Sus scrofa Beta-hexosaminidase (HEXA)

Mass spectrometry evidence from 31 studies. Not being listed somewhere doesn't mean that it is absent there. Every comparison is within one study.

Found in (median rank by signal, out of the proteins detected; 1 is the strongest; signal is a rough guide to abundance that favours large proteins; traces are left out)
pituitary gland [#300 of 6400 (1 study)]
kidney [#240 of 3300 (1 study)]
pancreatic ductal organoids [#840 of 8300 (1 study)]
endometrium [#750 of 5100 (1 study)]
lung [#940 of 4600 (1 study)]
liver [#1100 of 5600 (1 study)]
peripheral blood mononuclear cells [#810 of 2800 (1 study)]
anterior pituitary cells [#1200 of 6400 (1 study)]
IPEC-J2 cells [#700 of 2000 (1 study)]
lung upper lobe [#890 of 2900 (1 study)]
lung lower lobe [#980 of 3200 (1 study)]
airway leukocytes [#850 of 2400 (1 study)]
sperm [#680 of 1500 (2 studies, 490 to 860)]
glomerulus [#730 of 1400 (1 study)]
granulosa cells [#1200 of 3700 (2 studies, 1000 to 1400)]
jejunum (Sus scrofa domesticus with Porcine epidemic diarrhea virus) [#720 of 1300 (1 study)]
ileum [#1200 of 3300 (1 study)]
jejunum [#810 of 1300 (1 study)]
lung [#1600 of 4200 (2 studies, 1500 to 1600)]
jejunum [#1400 of 3500 (1 study)]
sperm [#990 of 1700 (1 study)]
IPEC-J2 cells (Sus scrofa with Salmonella enterica) [#1100 of 2100 (1 study)]
cerebral cortex [#1700 of 4600 (1 study)]
left atrium [#1800 of 5200 (1 study)]
right atrium [#2000 of 5200 (1 study)]
duodenum [#1600 of 3500 (1 study)]
caudate nucleus [#2000 of 5100 (1 study)]
breast [#1400 of 2200 (1 study)]
fermented sausage (Sus scrofa with Lactococcus lactis) [#1300 of 1900 (1 study)]
proximal colon [#1700 of 3500 (1 study)]
artery [#1400 of 2100 (1 study)]
heart [#1500 of 2400 (1 study)]
distal colon [#1700 of 3200 (1 study)]
pancreas [#2600 of 6500 (2 studies, 2400 to 2700)]
cecum [#2100 of 3500 (1 study)]
left ventricle [#2500 of 5000 (1 study)]
right ventricle [#2900 of 5000 (1 study)]
longissimus dorsi muscle [#3300 of 5100 (1 study)]

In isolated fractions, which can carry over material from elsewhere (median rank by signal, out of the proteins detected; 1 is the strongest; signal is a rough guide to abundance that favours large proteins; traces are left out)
kidney, cytosol [#190 of 1600 (1 study)]
seminal plasma, extracellular vesicles [#340 of 1800 (1 study)]

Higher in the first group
Duchenne muscular dystrophy model (DMD exon 52 deletion) vs wild type [skeletal muscle (tibialis cranialis) of 3.5-month-old pigs]: 2.1-fold (n=3)